# CHCHD1, Small ribosomal subunit protein mS37 in Homo sapiens

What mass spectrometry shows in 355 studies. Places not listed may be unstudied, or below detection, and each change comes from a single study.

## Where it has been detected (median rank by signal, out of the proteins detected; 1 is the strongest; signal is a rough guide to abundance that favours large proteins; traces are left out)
* SK-N-BE(2) cells: no. 1200 of 7600 (1 study)
* LPS141 cells: no. 1400 of 6600 (1 study)
* IMR-90 cells: no. 1700 of 7500 (1 study)
* MO3.13 cells: no. 870 of 1600 (1 study)
* Jurkat cells: no. 2000 of 8000 (4 studies, 1200 to 3700)
* neural stem cells: no. 2100 of 8400 (2 studies, 2100 to 2200)
* heart: no. 1300 of 3000 (2 studies, 840 to 1700)
* SK-BR-3 cells: no. 1700 of 4500 (2 studies, 1100 to 2200)
* iPSC-derived neurons: no. 2300 of 8100 (3 studies, 1300 to 4800)
* PC-3 cells: no. 2300 of 7600 (3 studies, 2300 to 2500)
* diffuse intrinsic pontine glioma cells: no. 1600 of 3300 (1 study)
* SK-MEL-2 cells: no. 2300 of 6600 (1 study)
* iPSC-derived cardiomyocytes: no. 2300 of 6500 (3 studies, 2100 to 2300)
* amniotic fluid cells: no. 1500 of 2700 (1 study)
* KM12 cells: no. 2400 of 6700 (1 study)
* lymphoma cell lines: no. 2800 of 9100 (1 study)
* NCI-H2030 cells: no. 2300 of 6200 (1 study)
* T24 cells: no. 2600 of 7700 (2 studies, 1500 to 3700)
* skin organoid epidermis: no. 2500 of 7100 (1 study)
* T-REx-293 cells: no. 2800 of 8900 (1 study)
* MM.1S cells: no. 2500 of 6800 (5 studies, 2400 to 4700)
* SK-N-BE(2)-C cells: no. 2100 of 4700 (1 study)
* LGG275 astrocytoma cells: no. 2300 of 5300 (1 study)
* KYSE-270 cells: no. 2900 of 8300 (1 study)
* microglia: no. 2700 of 7200 (1 study)
* RC-K8 cells: no. 2900 of 7800 (1 study)
* LP-1 cells: no. 2900 of 8100 (1 study)
* PEO1 cells: no. 2600 of 6300 (1 study)
* Panc-1 cells: no. 2900 of 7800 (3 studies, 2700 to 3900)
* MV4-11 cells: no. 2700 of 6700 (5 studies, 1000 to 4400)
* lung adenocarcinoma cells: no. 2800 of 7100 (2 studies, 2400 to 3200)
* SW480 cells: no. 3200 of 8800 (2 studies, 2200 to 4100)
* H460 cells: no. 2700 of 6500 (1 study)
* A431 cells: no. 2700 of 6200 (2 studies, 2200 to 3200)
* mobilized peripheral blood CD34+ cells: no. 3100 of 8300 (1 study)
* Kasumi-1 cells: no. 2300 of 4300 (2 studies, 1900 to 2600)
* GP2d cells: no. 2800 of 6700 (1 study)
* left ventricle: no. 2400 of 5000 (3 studies, 2200 to 3300)
* H1299 cells: no. 2700 of 5900 (2 studies, 2000 to 3300)
* BE(2)-C cells: no. 3000 of 7400 (1 study)
* iPSC-derived macrophages: no. 3300 of 9100 (1 study)
* thoracic aorta: no. 2900 of 6800 (1 study)
* leukemic stem/progenitor cells: no. 3100 of 7800 (1 study)
* QBI-293 cells: no. 2900 of 7000 (1 study)
* OV231 cells: no. 3000 of 7200 (1 study)
* HSC-6 cells: no. 2000 of 3200 (1 study)
* MEG-01 cells: no. 3100 of 7300 (2 studies, 2400 to 3700)
* LS174T cells: no. 2800 of 6000 (1 study)
* MCF10A cells: no. 3100 of 7300 (4 studies, 2400 to 3900)
* MCF-7 cells: no. 2900 of 6400 (11 studies, middle half 2200 to 3200)
* N/TERT-1 keratinocytes: no. 3000 of 6900 (1 study)
* intestinal organoid monolayers (Homo sapiens with microbial community): no. 2900 of 6300 (1 study)
* iPSC-derived midbrain dopaminergic neurons: no. 3000 of 6800 (2 studies, 2000 to 4100)
* OPM-2 cells: no. 3300 of 8100 (1 study)
* BeWo b30 cells: no. 2400 of 4000 (1 study)
* AMO-1 cells: no. 2700 of 5300 (1 study)
* iPSC-derived dopaminergic neurons: no. 3500 of 8800 (1 study)
* VL-17A cells: no. 2900 of 6100 (1 study)
* kidney tubules: no. 2700 of 5000 (1 study)
* HepG2 cells: no. 3200 of 7200 (15 studies, middle half 3000 to 3900)
* induced hepatocytes: no. 2900 of 5900 (1 study)
* DLD-1 cells: no. 3700 of 9300 (2 studies, 2800 to 4600)
* monocyte-derived macrophages: no. 3000 of 6300 (2 studies, 2900 to 3200)
* dermal fibroblasts: no. 3100 of 6400 (3 studies, 3000 to 5000)
* U2OS cells: no. 3500 of 8000 (5 studies, 1600 to 5000)
* NBL-S cells: no. 2400 of 3900 (1 study)
* K562 cells: no. 3300 of 7000 (9 studies, middle half 2900 to 3500)
* Huh7 cells: no. 3400 of 7600 (7 studies, 1800 to 5600)
* U937 cells: no. 2600 of 4400 (1 study)
* A375R cells: no. 3000 of 5600 (1 study)
* bone marrow plasma cells: no. 2800 of 4900 (2 studies, 1900 to 3700)
* A375 cells: no. 3300 of 6800 (5 studies, 2200 to 3500)
* HEK293 cells: no. 3400 of 7100 (22 studies, middle half 2800 to 3600)
* NCI-H660 cells: no. 3900 of 9500 (1 study)
* low-grade serous ovarian carcinoma cell lines: no. 3000 of 5500 (1 study)
* prostate cancer cells: no. 3400 of 7100 (3 studies, 190 to 4800)
* proximal tubular epithelial cells: no. 3300 of 6400 (1 study)
* Calu-3 cells (Homo sapiens with Severe acute respiratory syndrome coronavirus 2): no. 3500 of 7400 (1 study)
* interventricular septum: no. 3000 of 5400 (1 study)
* jejunal enteroids: no. 3400 of 6700 (1 study)
* HUVEC-CS cells: no. 3200 of 5900 (1 study)
* induced pluripotent stem cells: no. 3800 of 8000 (6 studies, 1900 to 5300)
* lung endothelial cells: no. 3900 of 8500 (1 study)
* liver: no. 3400 of 6300 (2 studies, 1500 to 5200)
* Huh7 cells (Homo sapiens with Severe acute respiratory syndrome coronavirus 2): no. 3700 of 7600 (1 study)
* EBC-1 cells: no. 3600 of 7100 (1 study)
* AML cells: no. 3500 of 6600 (1 study)
* SH-SY5Y cells: no. 3700 of 7500 (7 studies, 2400 to 5700)
* RH36 cells: no. 2800 of 4300 (1 study)
* SUM159PT cells: no. 3100 of 5400 (2 studies, 2600 to 3700)
* MD55A3 cells: no. 3700 of 7700 (1 study)
* LS1034 cells: no. 3800 of 7900 (1 study)
* BT-474 cells: no. 3800 of 8000 (2 studies, 3000 to 4700)
* kidney endothelial cells: no. 4000 of 8500 (1 study)
* AGS cells: no. 3100 of 5300 (3 studies, 3000 to 5200)
* HEK293T cells: no. 3500 of 6400 (19 studies, middle half 3000 to 4300)
* HCT116 cells: no. 3600 of 6700 (11 studies, middle half 2700 to 4100)
* 293T cells: no. 3800 of 7600 (1 study)
* Calu-3 cells: no. 3700 of 7400 (1 study)
* NB1 cells: no. 4000 of 8300 (2 studies, 3600 to 4400)
* OVCAR-3 cells: no. 4100 of 8700 (2 studies, 3800 to 4400)
* hepatic stellate cells: no. 3500 of 6400 (1 study)
* THP-1 macrophages: no. 3300 of 5500 (3 studies, 2800 to 3600)
* colon goblet cells: no. 3600 of 6800 (1 study)
* 293T cells (Homo sapiens with Severe acute respiratory syndrome coronavirus 2): no. 3800 of 7600 (1 study)
* HEK293 Flp-In cells: no. 4100 of 8400 (1 study)
* NCI-H292 cells: no. 3400 of 6000 (1 study)
* brain endothelial cells: no. 4100 of 8500 (1 study)
* liver endothelial cells: no. 4100 of 8400 (1 study)
* MDA-MB-468 cells: no. 4700 of 11000 (1 study)
* right atrium: no. 3300 of 5200 (2 studies, 3100 to 3400)
* Caco-2 cells (Homo sapiens with Severe acute respiratory syndrome coronavirus 2): no. 3500 of 6100 (2 studies, 2800 to 4200)
* aortic smooth muscle cells: no. 3300 of 5300 (1 study)
* HAP1 cells: no. 4100 of 8100 (4 studies, 3100 to 5500)
* CD4+ T cells: no. 4000 of 7700 (2 studies, 3700 to 4200)
* HFFF-TERT fibroblasts (Homo sapiens with Human betaherpesvirus 5): no. 4000 of 7800 (1 study)
* HT-29 cells: no. 4300 of 9100 (3 studies, 2800 to 4600)
* CD8+ CAR-T cells: no. 3700 of 6400 (1 study)
* aortic endothelial cells: no. 4200 of 8600 (1 study)
* cardiac organoids: no. 3300 of 5100 (2 studies, 2200 to 4400)
* luminal progenitor cells: no. 3500 of 5800 (1 study)
* HEK293A cells: no. 3000 of 4400 (1 study)
* SW620 cells: no. 3800 of 6800 (2 studies, 2900 to 4800)
* left atrium: no. 3400 of 5300 (1 study)
* A549 cells: no. 4000 of 7400 (13 studies, middle half 3600 to 4400)
* MOLT-4 cells: no. 3300 of 5000 (1 study)
* LNCaP cells: no. 4100 of 7700 (2 studies, 3600 to 4600)
* pluripotent stem cells: no. 3500 of 5600 (1 study)
* liver sinusoidal endothelial cells: no. 3900 of 6800 (1 study)
* granulosa cells: no. 3500 of 5700 (1 study)
* LS180 cells: no. 4900 of 11000 (1 study)
* SK-MEL-28 cells: no. 4900 of 11000 (1 study)
* HUVEC: no. 4400 of 8500 (3 studies, 2900 to 4500)
* endothelial colony forming cells: no. 4300 of 8300 (1 study)
* HT-1080 cells: no. 4300 of 8200 (3 studies, 2100 to 4600)
* KM12C cells: no. 3900 of 6800 (1 study)
* SU.86.86 cells: no. 4300 of 7900 (1 study)
* Flp-In 293 cells: no. 4200 of 7700 (1 study)
* heart left ventricle: no. 4000 of 6800 (2 studies, 3700 to 4400)
* BT-20 cells: no. 4400 of 8100 (1 study)
* skin fibroblasts: no. 4200 of 7300 (2 studies, 3300 to 5100)
* OVCAR-8 cells: no. 3800 of 6000 (1 study)
* colorectal tumor: no. 4900 of 10000 (1 study)
* iPSC-derived microglia: no. 4000 of 6700 (2 studies, 4000 to 4100)
* MDA-MB-231 cells: no. 3900 of 6400 (7 studies, 2800 to 5100)
* A549-hACE2 cells: no. 4000 of 6700 (1 study)
* blood outgrowth endothelial cells: no. 4500 of 8300 (1 study)
* colon organoids: no. 4100 of 6800 (1 study)
* H441 cells: no. 4300 of 7700 (2 studies, 3600 to 5100)
* T-ALL cells: no. 4300 of 7500 (1 study)
* cardiac endothelial cells: no. 4600 of 8400 (1 study)
* HaCaT cells: no. 4600 of 8400 (3 studies, 2500 to 5000)
* jejunal enterocytes: no. 3900 of 6200 (1 study)
* SNU-C5 cells (Homo sapiens with Escherichia coli): no. 4800 of 9100 (1 study)
* A549-hACE2 cells (Homo sapiens with Severe acute respiratory syndrome coronavirus 2): no. 4100 of 6700 (1 study)
* Ramos cells: no. 4100 of 6600 (3 studies, 3000 to 4300)
* pericytes (Homo sapiens with Severe acute respiratory syndrome coronavirus 2): no. 4100 of 6500 (1 study)
* A2780 cells: no. 4400 of 7600 (2 studies, 4300 to 4600)
* SNU-C5 cells: no. 4500 of 8000 (1 study)
* THP-1 cells: no. 4000 of 6000 (3 studies, 3100 to 4000)
* Caco-2 cells: no. 4400 of 7400 (1 study)
* anterior lens capsule: no. 3800 of 5500 (1 study)
* kidney cortex: no. 4000 of 6200 (1 study)
* enteroids: no. 4100 of 6300 (1 study)
* esophagus: no. 4000 of 6000 (1 study)
* RKO cells: no. 4400 of 7300 (2 studies, 4400 to 4500)
* Hs 578T cells: no. 3900 of 5800 (1 study)
* tumor pericytes: no. 3900 of 5600 (1 study)
* ovarian tumor: no. 4700 of 8100 (2 studies, 4500 to 5000)
* JJN-3 cells: no. 4800 of 8400 (1 study)
* HMy2.C1R cells: no. 4600 of 7700 (1 study)
* pericytes (Homo sapiens with Human immunodeficiency virus 1 with Severe acute respiratory syndrome coronavirus 2): no. 4300 of 6500 (1 study)
* OCI-Ly1 cells: no. 4800 of 7900 (1 study)
* 1321N1 cells: no. 5600 of 11000 (1 study)
* retinal pigment epithelium: no. 4500 of 7100 (1 study)
* peripheral blood mononuclear cells: no. 4400 of 6600 (1 study)
* A549 cells (Homo sapiens with Simian adenovirus Y25 with Severe acute respiratory syndrome coronavirus 2): no. 4400 of 6400 (1 study)
* mesenchymal stem cells: no. 4600 of 7200 (2 studies, 4200 to 5000)
* cervical squamous cell carcinoma cells: no. 4400 of 6300 (1 study)
* EA.hy926 cells: no. 4900 of 7900 (2 studies, 3900 to 5900)
* cancer cell lines: no. 4700 of 7300 (1 study)
* induced neurons: no. 4600 of 6800 (4 studies, 2200 to 6300)
* TT cells: no. 5000 of 8100 (1 study)
* HaCaT cells (Homo sapiens with Human alphaherpesvirus 1): no. 4600 of 6600 (1 study)
* cultured cancer cells: no. 5200 of 8300 (1 study)
* MCF7 and T47D cells: no. 4900 of 7400 (1 study)
* OECM-1 cells: no. 4600 of 6700 (1 study)
* KM12SM cells: no. 4700 of 6700 (1 study)
* cholangiocytes: no. 4900 of 7500 (1 study)
* cerebral organoids: no. 5000 of 7500 (3 studies, 4000 to 5100)
* trophectoderm-like cells: no. 5300 of 8600 (1 study)
* U-87 MG cells: no. 5100 of 7900 (2 studies, 4600 to 5700)
* NCI-H929 cells: no. 5400 of 8500 (1 study)
* A549 cells (Homo sapiens with Influenza A virus): no. 5400 of 8600 (1 study)
* A-498 cells: no. 5000 of 7400 (1 study)
* kidney tubular epithelial cells: no. 5700 of 9200 (1 study)
* fibroblasts: no. 5200 of 7600 (1 study)
* GAMG cells: no. 5100 of 7400 (1 study)
* Merkel cell carcinoma xenograft tumor (Homo sapiens with Mus musculus): no. 6300 of 11000 (1 study)
* lung: no. 6300 of 9800 (2 studies, 5200 to 7300)
* PSN1 cells: no. 6000 of 8900 (1 study)
* embryoid bodies: no. 6600 of 9500 (1 study)

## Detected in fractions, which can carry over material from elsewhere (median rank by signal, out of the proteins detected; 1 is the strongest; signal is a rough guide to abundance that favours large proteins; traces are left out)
* iPSC-derived cardiac fibroblast matrix, decellularized extracellular matrix: no. 440 of 5700 (1 study)
* K562 cells, mitochondria soluble fraction: no. 380 of 2200 (1 study)
* HCT116 cells, mitochondria: no. 270 of 1000 (1 study)
* HEK293 cells, mitochondria: no. 560 of 4200 (3 studies, 140 to 1200)
* Huh7 cells, polysomes: no. 310 of 1100 (1 study)
* HEK293T cells, mitochondria: no. 560 of 2800 (3 studies, 310 to 560)
* IMR-90 cells, soluble fraction: no. 910 of 7100 (1 study)
* K562 cells, mitochondria: no. 650 of 3100 (1 study)
* U2OS cells, mitochondria-enriched membranes: no. 790 of 3900 (1 study)
* induced pluripotent stem cells, mitochondria-enriched membranes: no. 790 of 3300 (1 study)
* U2OS cells, mitochondrial membranes: no. 1000 of 3600 (1 study)

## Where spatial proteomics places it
* mitochondrion: U2OS cells, NCI-H2009 cells, Flp-In 293 cells, HEK293 cells, A549 cells
* mitochondrial membrane: HCC827 cells, U251 cells

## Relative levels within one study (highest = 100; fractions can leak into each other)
* SK-BR-3 cells 100, LCC2 cells 77, MCF7 cells 64, HCC1187 cells 61, down to HCC1937 cells 40
* KYSE-270 cells 100, SU.86.86 cells 48, TT cells 28, COR-L24 cells 15
* HepG2 cells 100, PLC/PRF/5 cells 84, SNU-182 cells 79, HuH-1 cells 75, down to Hep3B cells 42
* fractions of neural stem cells: nucleus 100, whole 65, cytosol 47

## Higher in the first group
* thalidomide-degrader-resistant vs parental, in human A1847 ovarian cancer cells: 1.6-fold (n=4)
* vemurafenib (24 h) vs untreated, in human A375 melanoma cells: 1.7-fold (n=3)
* EBV infection (2 days) vs uninfected, in primary B cells isolated from human peripheral blood and cultured: 1.5-fold (n=3)
* EBV infection (4 days) vs uninfected, in primary B cells isolated from human peripheral blood and cultured: 2.2-fold (n=3)
* EBV infection (7 days) vs uninfected, in primary B cells isolated from human peripheral blood and cultured: 2.2-fold (n=3)
* EBV infection (14 days) vs uninfected, in primary B cells isolated from human peripheral blood and cultured: 2.1-fold (n=3)
* EBV infection (28 days) vs uninfected, in primary B cells isolated from human peripheral blood and cultured: 2.1-fold (n=3)
* directed maturation protocol vs serum-free protocol, in human pluripotent stem cell-derived cardiac organoids: 1.6-fold (n=4)
* cortical organoids (BrainPhys medium) vs undifferentiated iPSCs, in 10-week cortical organoids differentiated from human induced pluripotent stem cells vs human induced pluripotent stem cells (UCLiOO017-A-1 line): quantified only in BrainPhys organoid (n=3)
* STM METTL3 inhibitor vs DMSO, in cultured human cells: 1.4-fold (n=4)
* rosiglitazone vs solvent control, in adipocytes differentiated in culture from stromal vascular fraction cells of human subcutaneous adipose tissue: 2.5-fold (n=7)
* MFN2-FLAG re-expression vs MFN2 knockout, in human HEK293 cells: 1.5-fold (n=5)
* AOX expression in COX6B1 knockout vs COX6B1 knockout, in human HEK293 cells: 1.5-fold (n=3)
* simvastatin (25 µM, 48 h) vs vehicle control, in human HepG2 cells: quantified only in simvastatin (n=3, technical repeats)
* HCMV infection (72 h) vs mock, in wild-type cells, in human HFF-1 foreskin fibroblasts: 1.5-fold (n=4)
* narciclasine (24 h) vs DMSO, in human HMC3 microglial cells: 1.7-fold (n=3)
* Torin2 (24 h) vs DMSO, in human HMC3 microglial cells: 1.7-fold (n=3)
* PHD2 and GSTP1 double knockout vs control, in human HT29 colorectal cancer cells: 1.5-fold (n=3)
* induced hepatocytes vs iPSCs, both control, in induced hepatocytes differentiated from human iPSCs in culture vs human induced pluripotent stem cells: 1.6-fold (n=5)
* passage 0 vs day 17 of differentiation, in human induced pluripotent stem cells differentiated into keratinocytes in culture: 1.5-fold (n=5)
* day 5 vs day 3 of doxycycline-induced NGN3 differentiation, in human NGN3-inducible iPSC-derived neurons (NGN3m line) differentiated in culture: 1.7-fold (n=3)
* day 7 of differentiation vs day 0 iPSCs, in human Ff-I01 iPSCs differentiated into hepatocyte-like cells in 2D culture: 1.4-fold (n=3)
* day 11 of differentiation vs day 0 iPSCs, in human Ff-I01 iPSCs differentiated into hepatocyte-like cells in 2D culture: 1.6-fold (n=3)
* day 13 of differentiation vs day 0 iPSCs, in human Ff-I01 iPSCs differentiated into hepatocyte-like cells in 2D culture: 1.9-fold (n=3)
* day 17 of differentiation vs day 0 iPSCs, in human Ff-I01 iPSCs differentiated into hepatocyte-like cells in 2D culture: 2.9-fold (n=2)
* day 21 of differentiation vs day 0 iPSCs, in human Ff-I01 iPSCs differentiated into hepatocyte-like cells in 2D culture: 2-fold (n=3)
* LNCaP prostate cancer cells vs benign RWPE-1 cells, both in MEM, in human LNCaP prostate cancer cells vs human RWPE-1 benign prostate epithelial cells: 1.7-fold (n=3)
* palbociclib (7 days) vs DMSO, in serum-containing medium, in human MDA-MB-231 breast cancer cells: 1.5-fold (n=2)
* palbociclib (7 days) vs DMSO, serum-free medium for the last 24 h, in human MDA-MB-231 breast cancer cells: 1.6-fold (n=3)
* IGF1 supplementation vs none, day 9 of differentiation, in primary human myotubes differentiated in culture from skeletal muscle myoblasts in serum-free medium: 1.7-fold (n=4)
* day 59 duct-like organoids vs day 13 pancreatic progenitors, in pancreatic cells differentiated in vitro from human embryonic stem cell line HUES8: 1.3-fold (n=3)
* 500 nM brequinar (7 days) vs DMSO, in human PaTu-8902 pancreatic cancer cells: 1.9-fold (n=3)
* 5 uM brequinar (7 days) vs DMSO, in human PaTu-8902 pancreatic cancer cells: 1.5-fold (n=3)
* olaparib plus abiraterone (24 h) vs untreated, in patient-derived organoids from metastatic prostate cancer (line B110L): 1.6-fold (n=2)
* differentiation for 10 days vs undifferentiated, wild type, in human SH-SY5Y neuroblastoma cells: 1.6-fold (n=3)
* oxaliplatin vs untreated, both with OGT knockdown, in human SW620 colorectal cancer cells: 5.9-fold (n=3)

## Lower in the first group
* LPS (24 h) vs untreated, in differentiated polarized monolayers of human ARPE-19 cells: 2.7-fold (n=3)
* IMT1 (24 h) vs untreated, in cultured human cancer cells: 2.6-fold (n=5)
* IMT1 (48 h) vs untreated, in cultured human cancer cells: 3.1-fold (n=5)
* IMT1 (96 h) vs untreated, in cultured human cancer cells: 5.4-fold (n=5)
* day 43 vs day 0 of differentiation, in human cerebral organoids derived from stem cells: 1.7-fold (n=4)
* day 70 vs day 0 of differentiation, in human cerebral organoids derived from stem cells: 2-fold (n=4)
* day 120 vs day 0 of differentiation, in human cerebral organoids derived from stem cells: 2-fold (n=4)
* GTPBP8 knockout vs wild type, in mitochondria isolated from human HEK293 cells: 3.2-fold (n=3)
* MFN2 knockout vs wild type, in human HEK293 cells: 1.5-fold (n=5)
* COX6B1 knockout vs wild type, in human HEK293 cells: 2.7-fold (n=3)
* ATP5F1B knockout vs wild type, in human HEK293 cells: 2.6-fold (n=3)
* chronic heat stress 39 °C for 4 days vs 37 °C, Hsp90α knockout, in human HEK293T cells: 1.6-fold (n=3)
* MG132 vs DMSO in complete medium, in human HEK293T cells: 1.9-fold (n=4)
* MG132 vs DMSO in cysteine-free medium, in human HEK293T cells: 2-fold (n=4)
* diclofenac plus interleukin-6 vs interleukin-6 alone, in human HepG2 hepatoma cells: 1.7-fold (n=3)
* diclofenac vs DMSO vehicle, in human HepG2 hepatoma cells: 1.8-fold (n=3)
* elesclomol with CuCl2 vs vehicle (DMSO), in human HT-1080 fibrosarcoma cells: 1.4-fold (n=3)
* hydrogen peroxide (2 h, lysed 24 h later) vs untreated, in proliferative early-passage human IMR90 lung fibroblasts: quantified only in untreated (n=3)
* Ngn2-induced neurons (18 days) vs hiPSCs, in human hiPSC-derived Ngn2-induced neurons vs human hiPSCs: 3.7-fold (n=2)
* day 28 of neuronal differentiation vs undifferentiated iPSCs, in human KOLF2.1J iPSCs differentiated into neurons in culture: 1.7-fold (n=5)
* HSV-1 (MOI 0.1, 5 days) vs mock infection, in human iPSC-derived (KOLF2.1J) neurons differentiated for 21 days: quantified only in mock 5 d (n=3)
* 100 nM crenolanib vs DMSO control, in human MOLM-14 acute myeloid leukemia cells: 1.4-fold (n=3)
* BCL2 inhibitor (72 h) vs DMSO, in human high-grade serous ovarian cancer cells: quantified only in DMSO (n=3)
* compound T (48 h) vs DMSO, in human PC3 cells: 1.6-fold (n=3)
* β-boswellic acid (50 µM, 48 h) vs untreated, in human PC-3 prostate cancer cells: 1.9-fold (n=3)
* day 8 vs day 0 of neuronal induction, 2D culture, in human ReNcell neural stem cells differentiated into neurons: 1.6-fold (n=2)
* day 18 vs day 0 of neuronal induction, 2D culture, in human ReNcell neural stem cells differentiated into neurons: 1.5-fold (n=2)
* day 3 vs day 0 of neuronal induction, 3D culture, in human ReNcell neural stem cells differentiated into neurons: 1.3-fold (n=2)
* day 8 vs day 0 of neuronal induction, 3D culture, in human ReNcell neural stem cells differentiated into neurons: 1.9-fold (n=2)
* day 18 vs day 0 of neuronal induction, 3D culture, in human ReNcell neural stem cells differentiated into neurons: 3.8-fold (n=2)
* palbociclib alone (enlarged) vs palbociclib plus Torin1 for 6 days, in human RPE1 cells arrested in G1 with palbociclib: 1.4-fold (n=3)
* 10 µM TBBPA vs DMSO (8 days), in in vitro differentiated human SGBS adipocytes: 1.5-fold (n=4)

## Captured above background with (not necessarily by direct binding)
* H1.2 pull-down vs empty beads, in Strep-Tactin pull-downs from human HEK293T cell lysate: 19-fold (n=3)
* H1.2 pull-down vs beads only, in Strep-tag pull-downs from human HEK293T cell lysate with recombinant H1.2 bait vs Strep-tag pull-downs from human HEK293T cell lysate with no bait protein: 14-fold (n=3)

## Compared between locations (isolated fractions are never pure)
* nucleus vs cytosol, resting cells, in Homo sapiens CD4+ T cells: 2.7-fold higher (n=3)
* membrane/organelle fraction vs cytosol, resting cells, in Homo sapiens CD4+ T cells: 3.1-fold higher (n=3)
* HepG2 cells vs PH5CH hepatocytes, in Homo sapiens: 1.6-fold higher (n=3)
* MoVes vs small EVs, in extracellular vesicles from human MDA-MB-231 breast cancer cells: quantified only in MoVes (n=3)
* nucleus vs cytosol, in human neural stem cells: 2-fold higher (n=4)